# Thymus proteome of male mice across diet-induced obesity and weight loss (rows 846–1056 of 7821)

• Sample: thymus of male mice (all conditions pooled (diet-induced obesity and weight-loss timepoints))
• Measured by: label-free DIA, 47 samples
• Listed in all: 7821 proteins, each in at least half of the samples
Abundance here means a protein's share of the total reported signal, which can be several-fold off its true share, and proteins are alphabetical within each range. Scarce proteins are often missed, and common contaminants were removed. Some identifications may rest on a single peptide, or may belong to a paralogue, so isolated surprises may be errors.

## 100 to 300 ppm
Acaa1a [Q921H8]; Acat2 [Q8CAY6]; Acot1 [O55137]; Acot7 [Q91V12]; Adsl [P54822]; Ak3 [Q9WTP7]; Aldh1l1 [Q8R0Y6]; Aldh9a1 [Q9JLJ2]; Anxa11 [P97384]; Anxa7 [Q07076]; Aoc3 [O70423]; Ap1m1 [P35585]; Ap2b1 [Q9DBG3]; Apoo [Q9DCZ4]; Arf6 [P62331]; Arhgap45 [Q3TBD2]; Arl6ip5 [Q8R5J9].
Arpp19 [P56212]; Atox1 [O08997]; Atp5if1 [O35143]; Atp6v0c [P63082]; Bcat2 [O35855]; Bcl11b [Q99PV8]; Bdh1 [Q80XN0]; Blvrb [Q923D2]; Caprin1 [Q60865]; Cast [P51125]; Cd47 [Q61735]; Cd99 [Q8VCN6]; Ces1c [P23953]; Chchd3 [Q9CRB9]; Cisd1 [Q91WS0]; Ckb [Q04447]; Clic4 [Q9QYB1].
Cma1 [P21844]; Cnpy2 [Q9QXT0]; Col4a1 [P02463]; Coro1b [Q9WUM3]; Coro1c [Q9WUM4]; Cpne3 [Q8BT60]; Cpsf6 [Q6NVF9]; Crip2 [Q9DCT8]; Crkl [P47941]; Csk [P41241]; Ctsl [P06797]; Cyb5b [Q9CQX2]; Cyfip1 [Q7TMB8]; Dbnl [Q62418]; Dctn2 [Q99KJ8]; Ddx6 [P54823]; Dhfr [P00375].
Dnajc9 [Q91WN1]; Dock2 [Q8C3J5]; Dock8 [Q8C147]; Dync1h1 [Q9JHU4]; Dynll1 [P63168]; Ehd2 [Q8BH64]; Eif1ax [Q8BMJ3]; Eif3a [P23116]; Eif3f [Q9DCH4]; Eif4b [Q8BGD9]; Eprs1 [Q8CGC7]; Epx [P49290]; Fbxl22 [Q8C7B6]; Fkbp2 [P45878]; Fmn1 [Q05860]; G3bp2 [P97379]; Gar1 [Q9CY66].
Gdi1 [P50396]; Get3 [O54984]; Gmfb [Q9CQI3]; Gnas [P63094]; Gng12 [Q9DAS9]; Grap2 [O89100]; Gspt1 [Q8R050]; H2bc21 [Q64524]; Hars1 [Q61035]; Hibch [Q8QZS1]; Hk1 [P17710]; Hm13 [Q9D8V0]; Hmgn2 [P09602]; Hnrnpul1 [Q8VDM6]; Hpcal1 [P62748]; Hsd11b1 [P50172]; Hspg2 [Q05793].
Hsph1 [Q61699]; Idh3g [P70404]; Ikzf1 [Q03267]; Itgb1 [P09055]; Itgb2 [P11835]; Kif19 [Q99PT9]; Lap3 [Q9CPY7]; Lig1 [P37913]; Lmnb2 [P21619]; Mad2l1 [Q9Z1B5]; Map4 [P27546]; Mapk1 [P63085]; Marcksl1 [P28667]; Mif [P34884]; Mpc2 [Q9D023]; Mpp1 [P70290]; Mtnd1 [P03888].
Mtor [Q9JLN9]; Myo1d [Q5SYD0]; Naa15 [Q80UM3]; Napa [Q9DB05]; Ncapd2 [Q8K2Z4]; Ndufa13 [Q9ERS2]; Ndufs3 [Q9DCT2]; Ndufs8 [Q8K3J1]; Nedd8 [P29595]; Nfatc1 [O88942]; Nid2 [O88322]; Nktr [P30415]; Npm3 [Q9CPP0]; Nqo1 [Q64669]; Nsf [P46460]; Nudc [O35685]; Ogn [Q62000].
Ola1 [Q9CZ30]; Ostf1 [Q62422]; Oxsr1 [Q6P9R2]; Pafah1b1 [P63005]; Paics [Q9DCL9]; Pak2 [Q8CIN4]; Parp1 [P11103]; Pdcd6ip [Q9WU78]; Pdxk [Q8K183]; Pfkp [Q9WUA3]; Pgls [Q9CQ60]; Plec [Q9QXS1]; Pon3 [Q62087]; Ppih [Q9D868]; Ppm1g [Q61074]; Ppp1cc [P63087]; Prelp [Q9JK53].
Prxl2b [Q9DB60]; Psmb7 [P70195]; Psmc4 [P54775]; Psmd12 [Q9D8W5]; Psmd3 [P14685]; Psmd7 [P26516]; Psme3 [P61290]; Ptbp3 [Q8BHD7]; Ptges3 [Q9R0Q7]; Pura [P42669]; Pygb [Q8CI94]; Qdpr [Q8BVI4]; Rab18 [P35293]; Rab8a [P55258]; Rac1 [P63001]; Rad23b [P54728]; Rars1 [Q9D0I9].
Rbm14 [Q8C2Q3]; Rbm5 [Q91YE7]; Rnh1 [Q91VI7]; Rpa3 [Q9CQ71]; Rpl30 [P62889]; Rps15 [P62843]; Rps27 [Q6ZWU9]; Rsl1d1 [Q8BVY0]; Rsu1 [Q01730]; Rtcb [Q99LF4]; Rttn [Q8R4Y8]; Sacm1l [Q9EP69]; Safb [D3YXK2]; Samm50 [Q8BGH2]; Sec22b [O08547]; Sepsecs [Q6P6M7]; Sf3a1 [Q8K4Z5].
Sf3a3 [Q9D554]; Sgpl1 [Q8R0X7]; Smc2 [Q8CG48]; Smc3 [Q9CW03]; Smc4 [Q8CG47]; Smu1 [Q3UKJ7]; Snrpd2 [P62317]; Snrpf [P62307]; Snw1 [Q9CSN1]; Snx3 [O70492]; Sod2 [P09671]; Spcs2 [Q9CYN2]; Spcs3 [Q6ZWQ7]; Stk24 [Q99KH8]; Stt3a [P46978]; Stx7 [O70439]; Suclg2 [Q9Z2I8].
Sumo1 [P63166]; Tap1 [P21958]; Tapbp [Q9R233]; Tars1 [Q9D0R2]; Tbca [P48428]; Tgfbi [P82198]; Tmem35b [Q3U0Y2]; Tmem43 [Q9DBS1]; Tnc [Q80YX1]; Tpm2 [P58774]; Tpp1 [O89023]; Tpr [F6ZDS4]; Tpt1 [P63028]; Tsc1 [Q9EP53]; Ttll12 [Q3UDE2]; Txndc17 [Q9CQM5]; Txnrd1 [Q9JMH6].
Ubl7 [Q91W67]; Uchl5 [Q9WUP7]; Uqcrfs1 [Q9CR68]; Vapa [Q9WV55]; Vps26a [P40336]; Wasf2 [Q8BH43]; Znf207 [Q9JMD0].